Title: OsJ_24300, PCI domain-containing protein in Oryza sativa

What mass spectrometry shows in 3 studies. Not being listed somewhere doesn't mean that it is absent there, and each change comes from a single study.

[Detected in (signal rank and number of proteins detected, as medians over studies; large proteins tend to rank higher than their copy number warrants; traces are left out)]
• cultured cells; no. 1300 of 1900 (1 study)
• seed; no. 3000 of 6000 (1 study)
• leaf; no. 4600 of 7700 (2 studies, 4400 to 4800)

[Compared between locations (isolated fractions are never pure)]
• Oryza sativa; seed vs leaf: 1.5× higher (n=3)